## Sus scrofa CPB1, Carboxypeptidase B

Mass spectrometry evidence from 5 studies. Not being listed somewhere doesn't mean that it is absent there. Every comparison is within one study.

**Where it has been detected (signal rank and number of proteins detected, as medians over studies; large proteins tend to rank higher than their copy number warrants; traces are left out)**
* ileal contents; rank 4 of 270 (1 study)
* pancreas; rank 68 of 6500 (2 studies, 31 to 100)
* feces (microbial community with Sus scrofa domesticus); rank 76 of 160 (1 study)
* pancreatic ductal organoids; rank 3600 of 8300 (1 study)